## SPAC31A2.12, Arrestin domain-containing protein C31A2.12 in Schizosaccharomyces pombe

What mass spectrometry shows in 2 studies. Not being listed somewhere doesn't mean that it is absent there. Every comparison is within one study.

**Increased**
Schizosaccharomyces pombe whole-cell lysates; phosphate-free medium for 12 h vs before starvation: 1.5×
Schizosaccharomyces pombe whole-cell lysates; phosphate-free medium for 24 h vs before starvation: 1.9×

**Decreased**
culture medium of Schizosaccharomyces pombe cells grown in defined synthetic medium for 12 h; phosphate starvation for 12 h vs phosphate-replete medium: 2.2× (n=3)